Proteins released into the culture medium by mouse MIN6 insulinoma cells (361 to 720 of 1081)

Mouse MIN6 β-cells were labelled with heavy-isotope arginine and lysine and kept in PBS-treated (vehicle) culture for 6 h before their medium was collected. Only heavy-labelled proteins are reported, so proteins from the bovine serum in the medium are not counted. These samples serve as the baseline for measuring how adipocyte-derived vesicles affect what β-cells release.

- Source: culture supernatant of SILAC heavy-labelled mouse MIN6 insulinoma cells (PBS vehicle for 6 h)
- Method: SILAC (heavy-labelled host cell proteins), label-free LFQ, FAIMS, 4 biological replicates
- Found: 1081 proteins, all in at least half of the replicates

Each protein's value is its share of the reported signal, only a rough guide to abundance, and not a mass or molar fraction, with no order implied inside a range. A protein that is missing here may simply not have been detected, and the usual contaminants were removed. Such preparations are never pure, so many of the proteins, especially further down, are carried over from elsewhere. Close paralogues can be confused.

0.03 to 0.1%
gene_name,protein_name,usual_location
Apeh,Acylamino-acid-releasing enzyme,cytoplasm
Asrgl1,Isoaspartyl peptidase/L-asparaginase,cytoplasm
Atp6ap1,V-type proton ATPase subunit S1,endoplasmic reticulum and cytoplasmic vesicle
Cct6a,T-complex protein 1 subunit zeta,cytoplasm
Got2,"Aspartate aminotransferase, mitochondrial",mitochondrion and cell membrane
Hspa1a/Hspa1b,Heat shock 70 kDa protein 1A,cytoplasm and nucleus
Ndrg1,Protein NDRG1,cytoplasm and cytosol
Nqo1,NAD(P)H dehydrogenase [quinone] 1,cytoplasm and cytosol
Otub1,Ubiquitin thioesterase OTUB1,cytoplasm
Pabpc4,Polyadenylate-binding protein,
Pdia4,Protein disulfide-isomerase A4,endoplasmic reticulum and melanosome
Sf3b3,Splicing factor 3B subunit 3,nucleus
Strap,Serine-threonine kinase receptor-associated protein,cytoplasm and nucleus
Thop1,Thimet oligopeptidase,cytoplasm

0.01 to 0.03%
gene,protein_name,usual_location
Abhd14b,Putative protein-lysine deacylase ABHD14B,cytoplasm and nucleus
Aco2,"Aconitate hydratase, mitochondrial",mitochondrion
Actr2,Actin-related protein 2,cytoplasm and cytoskeleton
Acy1,Aminoacylase-1,cytoplasm
Adh1,Alcohol dehydrogenase 1,cytoplasm
Agfg1,Arf-GAP domain and FG repeat-containing protein 1,nucleus and cytoplasmic vesicle
Ahsa1,Activator of 90 kDa heat shock protein ATPase homolog 1,cytoplasm and cytosol
Aimp1,Aminoacyl tRNA synthase complex-interacting multifunctional protein 1,nucleus and cytoplasm
Ak2,"Adenylate kinase 2, mitochondrial",mitochondrion
Akr7a2,Aflatoxin B1 aldehyde reductase member 2,mitochondrion and Golgi
Akt2,RAC-beta serine/threonine-protein kinase,cytoplasm and nucleus
Aldh9a1,4-trimethylaminobutyraldehyde dehydrogenase,cytoplasm and cytosol
Aldoc,Fructose-bisphosphate aldolase C,
Amdhd2,N-acetylglucosamine-6-phosphate deacetylase,
Amph,Amphiphysin,cytoplasmic vesicle and secretory vesicle
Ap1m1,AP-1 complex subunit mu-1,Golgi and cytoplasmic vesicle
Ap2b1,AP-2 complex subunit beta,cell membrane and membrane
Apex1,DNA repair nuclease/redox regulator APEX1,nucleus and nucleolus
Apip,Methylthioribulose-1-phosphate dehydratase,cytoplasm
Arf1/Arf3,ADP-ribosylation factor 1,Golgi and synapse
Arfgap1,ADP-ribosylation factor GTPase-activating protein 1,cytoplasm and Golgi
Arfip1,Arfaptin-1,Golgi
Arhgap1,Rho GTPase-activating protein 1,cytoplasm
Arl3,ADP-ribosylation factor-like protein 3,Golgi and cytoplasm
Arpc1a,Actin-related protein 2/3 complex subunit 1A,cytoplasm and cytoskeleton
Asns,Asparagine synthetase [glutamine-hydrolyzing],
Atp5f1b,"ATP synthase F(1) complex catalytic subunit beta, mitochondrial",mitochondrion
Atp6v1e1,V-type proton ATPase subunit E 1,apical cell membrane and cytoplasmic vesicle
Atp6v1f,V-type proton ATPase subunit F,cytoplasmic vesicle and secretory vesicle
Atxn2l,Ataxin-2-like protein,membrane and cytoplasm
Bag3,BAG family molecular chaperone regulator 3,nucleus and cytoplasm
Bcam,Basal cell adhesion molecule,cell membrane
Bcat1,"Branched-chain-amino-acid aminotransferase, cytosolic",cytoplasm
Bles03,UPF0696 protein C11orf68 homolog,
Blvra,Biliverdin reductase A,cytoplasm and cytosol
Blvrb,Flavin reductase (NADPH),cytoplasm
Bola2,BolA-like protein 2,cytoplasm and nucleus
Cab39,Calcium-binding protein 39,cytoplasm
Cad,Multifunctional protein CAD,cytoplasm and nucleus
Calb1,Calbindin,
Caprin1,Caprin-1,cytoplasm and cytoplasmic ribonucleoprotein granule
Capza1,F-actin-capping protein subunit alpha-1,cytoplasm and cytoskeleton
Capzb,F-actin-capping protein subunit beta,cytoplasm and cytoskeleton
Cars1,"Cysteine--tRNA ligase, cytoplasmic",cytoplasm
Casp3,Caspase-3,cytoplasm
Cbr1,Carbonyl reductase [NADPH] 1,cytoplasm
Cbs,Cystathionine beta-synthase,cytoplasm and nucleus
Ccdc124,Coiled-coil domain-containing protein 124,cytoplasm and cytoskeleton
Ccdc25,Coiled-coil domain-containing protein 25,cell membrane and endomembrane system
Cck,Cholecystokinin,secreted
Cd2ap,CD2-associated protein,cytoplasm and cytoskeleton
Cd44,CD44 antigen,cell membrane and cell projection
Cdk4,Cyclin-dependent kinase 4,cytoplasm and nucleus
Cdkn1b,Cyclin-dependent kinase inhibitor 1B,nucleus and cytoplasm
Cks2,Cyclin-dependent kinases regulatory subunit 2,
Clic4,Chloride intracellular channel protein 4,cytoplasm and cytoskeleton
Clu,Clusterin,secreted and nucleus
Cnpy2,Protein canopy homolog 2,endoplasmic reticulum
Copb1,Coatomer subunit beta,cytoplasm and Golgi
Cope,Coatomer subunit epsilon,cytoplasm and Golgi
Cops4,COP9 signalosome complex subunit 4,cytoplasm and nucleus
Coro1b,Coronin-1B,cytoplasm and cytoskeleton
Coro7,Coronin-7,Golgi and cytoplasmic vesicle
Cox17,Cytochrome c oxidase copper chaperone,mitochondrion and cytoplasm
Cox6b1,Cytochrome c oxidase subunit 6B1,mitochondrion
Crmp1,Dihydropyrimidinase-related protein 1,cytoplasm and cytoskeleton
Csde1,Cold shock domain-containing protein E1,cytoplasm and stress granule
Ctbp1,C-terminal-binding protein 1,cytoplasm and nucleus
Ctsa,Lysosomal protective protein,lysosome
Ctsl,Procathepsin L,lysosome and apical cell membrane
Dap,Death-associated protein 1,
Dars1,"Aspartate--tRNA ligase, cytoplasmic",cytoplasm
Dbnl,Drebrin-like protein,cytoplasm and cytoskeleton
Dcps,m7GpppX diphosphatase,cytoplasm and nucleus
Dctn1,Dynactin subunit 1,cytoplasm and cytoskeleton
Ddx1,ATP-dependent RNA helicase DDX1,nucleus and cytoplasm
Ddx17,Probable ATP-dependent RNA helicase DDX17,nucleus and nucleolus
Ddx5,Probable ATP-dependent RNA helicase DDX5,nucleus and nucleolus
Dhx9,ATP-dependent RNA helicase A,nucleus and nucleoplasm
Dlk1,Protein delta homolog 1,membrane and cytoplasm
Dnajc8,DnaJ homolog subfamily C member 8,nucleus
Dnajc9,DnaJ homolog subfamily C member 9,nucleus and cytoplasm
Dync1i2,Cytoplasmic dynein 1 intermediate chain 2,cytoplasm and cytoskeleton
Dynlrb1,Dynein light chain roadblock-type 1,cytoplasm and cytoskeleton
Ece1,Endothelin-converting enzyme 1,cell membrane
Eea1,Early endosome antigen 1,cytoplasm and early endosome membrane
Eef1b,Elongation factor 1-beta,
Efhd2,EF-hand domain-containing protein D2,membrane raft
Eif1/Eif1b,Eukaryotic translation initiation factor 1,cytoplasm
Eif2a,Eukaryotic translation initiation factor 2A,
Eif3b,Eukaryotic translation initiation factor 3 subunit B,cytoplasm and stress granule
Eif3h,Eukaryotic translation initiation factor 3 subunit H,cytoplasm
Eif3k,Eukaryotic translation initiation factor 3 subunit K,nucleus and cytoplasm
Eif4a2,Eukaryotic initiation factor 4A-II,
Eif4a3,Eukaryotic initiation factor 4A-III,nucleus and cytoplasm
Eif4e,Eukaryotic translation initiation factor 4E,cytoplasm and p-body
Eif4g1,Eukaryotic translation initiation factor 4 gamma 1,cytoplasm and nucleus
Eif4h,Eukaryotic translation initiation factor 4H,cytoplasm and perinuclear region
Eif6,Eukaryotic translation initiation factor 6,cytoplasm and nucleus
Eipr1,EARP and GARP complex-interacting protein 1,Golgi
Elavl1,ELAV-like protein 1,cytoplasm and nucleus
Eml2,Echinoderm microtubule-associated protein-like 2,cytoplasm and cytoskeleton
Enah,Protein enabled homolog,cytoplasm and cytoskeleton
Erh,Enhancer of rudimentary homolog,nucleus
Erp44,Endoplasmic reticulum resident protein 44,endoplasmic reticulum
Ewsr1,RNA-binding protein EWS,nucleus and cytoplasm
Ezr,Ezrin,apical cell membrane and cell projection
Fkbp1a,Peptidyl-prolyl cis-trans isomerase FKBP1A,cytoplasm and cytosol
Fkbp2,Peptidyl-prolyl cis-trans isomerase FKBP2,endoplasmic reticulum
Fus,RNA-binding protein FUS,nucleus
Galk2,N-acetylgalactosamine kinase,
Gatd1,Glutamine amidotransferase-like class 1 domain-containing protein 1,secreted and early endosome
Gbe1,"1,4-alpha-glucan-branching enzyme",
Gdap1l1,Ganglioside-induced differentiation-associated protein 1-like 1,
Get3,ATPase GET3,cytoplasm and endoplasmic reticulum
Gnb1,Guanine nucleotide-binding protein G(I)/G(S)/G(T) subunit beta-1,
Gosr1,Golgi SNAP receptor complex member 1,Golgi
Gpc4,Glypican-4,cell membrane and secreted
Gps1,COP9 signalosome complex subunit 1,cytoplasm and nucleus
Grhpr,Glyoxylate reductase/hydroxypyruvate reductase,
Gripap1,GRIP1-associated protein 1,early endosome membrane and recycling endosome membrane
Gspt1/Gspt2,Eukaryotic peptide chain release factor GTP-binding subunit ERF3A,
Gyg1,Glycogenin-1,cytoplasm and nucleus
H2bc12/H2bc4/H2bc9/…,Histone H2B type 1-K,nucleus and chromosome
Hadh,"Hydroxyacyl-coenzyme A dehydrogenase, mitochondrial",mitochondrion and nucleus
Hat1,Histone acetyltransferase type B catalytic subunit,nucleus and mitochondrion
Hcfc1,Host cell factor 1,nucleus and cytoplasm
Hdac6,Protein deacetylase HDAC6,cytoplasm and cytoskeleton
Hdhd2,Haloacid dehalogenase-like hydrolase domain-containing protein 2,
Hepacam2,HEPACAM family member 2,Golgi and cytoplasm
Hgs,Hepatocyte growth factor-regulated tyrosine kinase substrate,cytoplasm and early endosome membrane
Hip1r,Huntingtin-interacting protein 1-related protein,cytoplasm and perinuclear region
Hnrnpa0,Heterogeneous nuclear ribonucleoprotein A0,nucleus
Hnrnpdl,Heterogeneous nuclear ribonucleoprotein D-like,nucleus and cytoplasm
Hnrnpf,Heterogeneous nuclear ribonucleoprotein F,nucleus and nucleoplasm
Hnrnpm,Heterogeneous nuclear ribonucleoprotein M,nucleus
Hnrnpr,Heterogeneous nuclear ribonucleoprotein Q,
Hnrnpu,Heterogeneous nuclear ribonucleoprotein U,nucleus and chromosome
Hspa4,Heat shock 70 kDa protein 4,cytoplasm
Hsph1,Heat shock protein 105 kDa,cytoplasm and nucleus
Hyou1,Hypoxia up-regulated protein 1,endoplasmic reticulum
Ide,Insulin-degrading enzyme,cytoplasm and cytosol
Idi1,Isopentenyl-diphosphate Delta-isomerase 1,peroxisome
Ift22,Intraflagellar transport protein 22 homolog,cell projection and cilium
Ilkap,Integrin-linked kinase-associated serine/threonine phosphatase 2C,cytoplasm
Impdh2,Inosine-5'-monophosphate dehydrogenase 2,cytoplasm and nucleus
Isyna1,Inositol-3-phosphate synthase 1,cytoplasm
Itpa,Inosine triphosphate pyrophosphatase,cytoplasm
Khdrbs1,"KH domain-containing, RNA-binding, signal transduction-associated protein 1",nucleus and cytoplasm
Kpnb1,Importin subunit beta-1,cytoplasm and nucleus
Lactb2,Endoribonuclease LACTB2,mitochondrion
Lmnb1,Lamin-B1,nucleus
Lsm2,U6 snRNA-associated Sm-like protein LSm2,nucleus
Mad2l1,Mitotic spindle assembly checkpoint protein MAD2A,nucleus and chromosome
Magohb/Magoh,Protein mago nashi homolog 2,nucleus
Map1b,Microtubule-associated protein 1B,cytoplasm and cytoskeleton
Mapk1,Mitogen-activated protein kinase 1,cytoplasm and cytoskeleton
Mapk12,Mitogen-activated protein kinase 12,cytoplasm and nucleus
Mcm2,DNA replication licensing factor MCM2,nucleus and chromosome
Mcm6,DNA replication licensing factor MCM6,nucleus and chromosome
Me1,NADP-dependent malic enzyme,cytoplasm
Metap1,Methionine aminopeptidase 1,cytoplasm
Mki67,Proliferation marker protein Ki-67,chromosome and nucleus
Msra,Mitochondrial peptide methionine sulfoxide reductase,mitochondrion and cytoplasm
Myh9,Myosin-9,cytoplasm and cytoskeleton
Naa50,N-alpha-acetyltransferase 50,cytoplasm and nucleus
Nagk,N-acetyl-D-glucosamine kinase,
Nampt,Nicotinamide phosphoribosyltransferase,nucleus and cytoplasm
Nedd4,E3 ubiquitin-protein ligase NEDD4,cytoplasm and nucleus
Nhlrc2,NHL repeat-containing protein 2,cytoplasm and cytosol
Nisch,Nischarin,cell membrane and cytoplasm
Nit1,Deaminated glutathione amidase,mitochondrion and cytoplasm
Npepps,Puromycin-sensitive aminopeptidase,cytoplasm and cytosol
Nrcam,Neuronal cell adhesion molecule,cell membrane and cell projection
Nucb2,Nucleobindin-2,cytoplasm and perikaryon
Nudc,Nuclear migration protein nudC,cytoplasm and cytoskeleton
Nudt21,Cleavage and polyadenylation specificity factor subunit 5,nucleus and cytoplasm
Numa1,Nuclear mitotic apparatus protein 1,nucleus and nucleoplasm
Oat,"Ornithine aminotransferase, mitochondrial",mitochondrion
Ola1,Obg-like ATPase 1,cytoplasm and nucleus
Pa2g4,Proliferation-associated protein 2G4,cytoplasm and nucleus
Pafah1b2,Platelet-activating factor acetylhydrolase IB subunit alpha2,cytoplasm
Pak2,Serine/threonine-protein kinase PAK 2,cytoplasm and nucleus
Pappa2,Pappalysin 2,
Pbdc1,Protein PBDC1,
Pdcd5,Programmed cell death protein 5,
Pdia6,Protein disulfide-isomerase A6,endoplasmic reticulum and cell membrane
Pdlim5,PDZ and LIM domain protein 5,postsynaptic density and presynapse
Pdyn,Proenkephalin-B,secreted
Peg3,Paternally-expressed gene 3 protein,nucleus and cytoplasm
Pfdn1,Prefoldin subunit 1,
Pfdn2,Prefoldin subunit 2,nucleus and cytoplasm
Pfdn6,Prefoldin subunit 6,
Pfkl,"ATP-dependent 6-phosphofructokinase, liver type",cytoplasm
Pfkp,"ATP-dependent 6-phosphofructokinase, platelet type",cytoplasm
Phf5a,PHD finger-like domain-containing protein 5A,nucleus
Phpt1,14 kDa phosphohistidine phosphatase,cytoplasm
Pir,Pirin,nucleus and cytoplasm
Plaa,Phospholipase A-2-activating protein,nucleus and cytoplasm
Plcg1,"1-phosphatidylinositol 4,5-bisphosphate phosphodiesterase gamma-1",cell projection and lamellipodium
Plrg1,Pleiotropic regulator 1,nucleus
Pmm2,Phosphomannomutase 2,cytoplasm
Ppib,Peptidyl-prolyl cis-trans isomerase B,endoplasmic reticulum and melanosome
Ppif,"Peptidyl-prolyl cis-trans isomerase F, mitochondrial",mitochondrion
Ppih,Peptidyl-prolyl cis-trans isomerase H,nucleus and cytoplasm
Ppme1,Protein phosphatase methylesterase 1,
Ppp1r7,Protein phosphatase 1 regulatory subunit 7,nucleus
Ppp1r8,Nuclear inhibitor of protein phosphatase 1,nucleus
Ppp3cb,Serine/threonine-protein phosphatase 2B catalytic subunit beta isoform,cytoplasm
Prdx3,"Thioredoxin-dependent peroxide reductase, mitochondrial",mitochondrion and cytoplasm
Prdx6,Peroxiredoxin-6,cytoplasm and lysosome
Prorsd1,Prolyl-tRNA synthetase associated domain-containing protein 1,
Prrc2c,Protein PRRC2C,cytoplasm and stress granule
Psmb3,Proteasome subunit beta type-3,cytoplasm and nucleus
Psmd4,26S proteasome non-ATPase regulatory subunit 4,
Psmd6,26S proteasome non-ATPase regulatory subunit 6,
Psmd8,26S proteasome non-ATPase regulatory subunit 8,
Pspc1,Paraspeckle component 1,nucleus and nucleolus
Ptprn,Receptor-type tyrosine-protein phosphatase-like N,membrane and cytoplasmic vesicle
Ptprn2,Receptor-type tyrosine-protein phosphatase N2,cytoplasmic vesicle and secretory vesicle membrane
Pts,6-pyruvoyl tetrahydrobiopterin synthase,
Pycr3,Pyrroline-5-carboxylate reductase 3,cytoplasm
Qars1,Glutamine--tRNA ligase,cytoplasm and cytosol
Qpct,Glutaminyl-peptide cyclotransferase,secreted
Rab21,Ras-related protein Rab-21,endoplasmic reticulum and Golgi
Ranbp3,Ran-binding protein 3,cytoplasm and nucleus
Rap1b/Rap1a,Ras-related protein Rap-1b,cell membrane and cytoplasm
Ripk1,Receptor-interacting serine/threonine-protein kinase 1,cytoplasm and cell membrane
Rpa1,Replication protein A 70 kDa DNA-binding subunit,nucleus and pml body
Rpa2,Replication protein A 32 kDa subunit,nucleus and pml body
Rpia,Ribose-5-phosphate isomerase,
Rps18,Small ribosomal subunit protein uS13,cytoplasm
Rps19,Small ribosomal subunit protein eS19,cytoplasm and nucleus
Rtcb,RNA-splicing ligase RtcB homolog,nucleus and cytoplasm
S100a1,Protein S100-A1,cytoplasm and sarcoplasmic reticulum
Scg5,Neuroendocrine protein 7B2,secreted
Sdf4,45 kDa calcium-binding protein,Golgi
Sdha,"Succinate dehydrogenase [ubiquinone] flavoprotein subunit, mitochondrial",mitochondrion
Sec16a,Protein transport protein Sec16A,endoplasmic reticulum and Golgi
Sec22b,Vesicle-trafficking protein SEC22b,endoplasmic reticulum and Golgi
Sec23b,Protein transport protein Sec23B,cytoplasmic vesicle and copii-coated vesicle membrane
Sec24c,"SEC24 homolog C, COPII coat complex component",
Septin9,Septin-9,cytoplasm and cytoskeleton
Sez6l,Seizure 6-like protein,cell membrane and endoplasmic reticulum
Sf1,Splicing factor 1,nucleus
Sf3a1,Splicing factor 3A subunit 1,nucleus
Sf3a2,Splicing factor 3A subunit 2,nucleus
Sf3a3,Splicing factor 3A subunit 3,nucleus
Sgta,Small glutamine-rich tetratricopeptide repeat-containing protein alpha,cytoplasm and nucleus
Sh3glb1,Endophilin-B1,cytoplasm and Golgi
Sh3glb2,Endophilin-B2,cytoplasm
Shmt1,"Serine hydroxymethyltransferase, cytosolic",cytoplasm
Skic8,Superkiller complex protein 8,nucleus and cytoplasm
Skp1,S-phase kinase-associated protein 1,
Smap1,Stromal membrane-associated protein 1,cell membrane
Snap91,Clathrin coat assembly protein AP180,cell membrane and membrane
Snrpc,U1 small nuclear ribonucleoprotein C,nucleus
Snrpd2,Small nuclear ribonucleoprotein Sm D2,cytoplasm and cytosol
Snrpn/Snrpb,Small nuclear ribonucleoprotein-associated protein N,nucleus
Snx12,Sorting nexin-12,membrane
Snx2,Sorting nexin-2,early endosome membrane and cell projection
Snx27,Sorting nexin-27,early endosome membrane and cytoplasm
Snx3,Sorting nexin-3,early endosome and cytoplasmic vesicle
Sparcl1,SPARC-like protein 1,secreted and extracellular space
Spock1,Testican-1,secreted and extracellular space
Stam2,Signal transducing adapter molecule 2,cytoplasm and early endosome membrane
Strn,Striatin,cytoplasm and membrane
Strn3,Striatin-3,cytoplasm and membrane
Sugt1,Protein SGT1 homolog,cytoplasm and nucleus
Suox,"Sulfite oxidase, mitochondrial",mitochondrion
Syn1,Synapsin-1,synapse and Golgi
Tes,Testin,cytoplasm and cell junction
Tial1,Nucleolysin TIAR,nucleus and cytoplasm
Tmod2,Tropomodulin-2,cytoplasm and cytoskeleton
Tollip,Toll-interacting protein,cytoplasm and endosome
Tpr,Nucleoprotein TPR,nucleus and nuclear pore complex
Tsnax,Translin-associated protein X,cytoplasm and perinuclear region
Ttll12,Tubulin--tyrosine ligase-like protein 12,cytoplasm and midbody
Tubb5,Tubulin beta-5 chain,cytoplasm and cytoskeleton
Twf1,Twinfilin-1,cytoplasm and cytoskeleton
Txndc5,Thioredoxin domain-containing protein 5,endoplasmic reticulum
Ubap2l,Ubiquitin-associated protein 2-like,nucleus and chromosome
Ube2n,Ubiquitin-conjugating enzyme E2 N,nucleus and cytoplasm
Uchl3/Uchl4,Ubiquitin carboxyl-terminal hydrolase isozyme L3,cytoplasm
Ufm1,Ubiquitin-fold modifier 1,nucleus and cytoplasm
Usp14,Ubiquitin carboxyl-terminal hydrolase 14,cytoplasm and cell membrane
Vars1,Valine--tRNA ligase,
Vat1l,Synaptic vesicle membrane protein VAT-1 homolog-like,
Vps35,Vacuolar protein sorting-associated protein 35,cytoplasm and membrane
Vta1,Vacuolar protein sorting-associated protein VTA1 homolog,cytoplasm and endosome membrane
Wdr12,Ribosome biogenesis protein WDR12,nucleus and nucleolus
Wdr77,Methylosome protein WDR77,nucleus and cytoplasm
Wipi1,WD repeat domain phosphoinositide-interacting protein 1,Golgi and endosome
Ykt6,Synaptobrevin homolog YKT6,cytoplasm and cytosol
Ythdf1,YTH domain-containing family protein 1,cytoplasm and p-body
Ythdf3,YTH domain-containing family protein 3,cytoplasm and cytosol
Znf185,Zinc finger protein 185,cytoplasm and cytoskeleton

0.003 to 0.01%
gene,name,usual_location
Actl6a,Actin-like protein 6A,nucleus
Adk,Adenosine kinase,nucleus and cytoplasm
Adprs,ADP-ribosylhydrolase ARH3,nucleus and cytoplasm
Arpc1b,Actin-related protein 2/3 complex subunit 1B,cytoplasm and cytoskeleton
Atp1a1,Sodium/potassium-transporting ATPase subunit alpha-1,cell membrane and basolateral cell membrane
Bin1,Myc box-dependent-interacting protein 1,nucleus and cytoplasm
Cep170,Centrosomal protein of 170 kDa,cytoplasm and cytoskeleton
Cndp2,Cytosolic non-specific dipeptidase,cytoplasm
Coro1c,Coronin-1C,cell membrane and cell projection
Csrp1,Cysteine and glycine-rich protein 1,nucleus
Cstf1,Cleavage stimulation factor subunit 1,nucleus
Cyb5a,Cytochrome b5,endoplasmic reticulum and microsome membrane
Dnm2,Dynamin-2,cytoplasm and cytoskeleton
Ehd1,EH domain-containing protein 1,recycling endosome membrane and early endosome membrane
Eif2s3x/Eif2s3y,"Eukaryotic translation initiation factor 2 subunit 3, X-linked",cytoplasm and cytosol
Fntb,Protein farnesyltransferase subunit beta,
Glud1,"Glutamate dehydrogenase 1, mitochondrial",mitochondrion and endoplasmic reticulum
Golga2,Golgin subfamily A member 2,Golgi and endoplasmic reticulum
Ipo5,Importin-5,cytoplasm and nucleus
Ist1,IST1 homolog,cytoplasmic vesicle and cytoplasm
Lman1,Protein ERGIC-53,endoplasmic reticulum and Golgi
Mat2b,Methionine adenosyltransferase 2 subunit beta,
Mcm3,DNA replication licensing factor MCM3,nucleus and chromosome
Mcm4,DNA replication licensing factor MCM4,nucleus and chromosome
Memo1,Protein MEMO1,
Msn,Moesin,cell membrane and cytoplasm
Nudt2,Bis(5'-nucleosyl)-tetraphosphatase [asymmetrical],
Nup54,Nuclear pore complex protein Nup54,nucleus and nuclear pore complex
Nutf2,Nuclear transport factor 2,cytoplasm and cytosol
Picalm,Phosphatidylinositol-binding clathrin assembly protein,cell membrane and membrane
Plcxd3,PI-PLC X domain-containing protein 3,cytoplasm
Pnkp,Bifunctional polynucleotide phosphatase/kinase,nucleus
Ppp2ca,Serine/threonine-protein phosphatase 2A catalytic subunit alpha isoform,cytoplasm and nucleus
Psmd9,26S proteasome non-ATPase regulatory subunit 9,
Ptbp1,Polypyrimidine tract-binding protein 1,nucleus
Ptprf,Receptor-type tyrosine-protein phosphatase F,membrane
Rab8a,Ras-related protein Rab-8A,cell membrane and Golgi
Rnf114,E3 ubiquitin-protein ligase RNF114,cytoplasm and nucleus
Rnmt,mRNA cap guanine-N(7) methyltransferase,nucleus
Rpa3,Replication protein A 14 kDa subunit,nucleus
Ruvbl1,RuvB-like 1,nucleus and nucleoplasm
Sh3bgrl,Adapter Sh3bgrl,cytoplasm and cytosol
Shmt2,"Serine hydroxymethyltransferase, mitochondrial",mitochondrion and cytoplasm
Tardbp,TAR DNA-binding protein 43,nucleus and cytoplasm
Tcp1,T-complex protein 1 subunit alpha,cytoplasm and cytosol
Tmpo,"Lamina-associated polypeptide 2, isoforms alpha/zeta",nucleus and chromosome
Tpmt,Thiopurine S-methyltransferase,cytoplasm
Umps,Uridine 5'-monophosphate synthase,
Vat1,Synaptic vesicle membrane protein VAT-1 homolog,cytoplasm and mitochondrion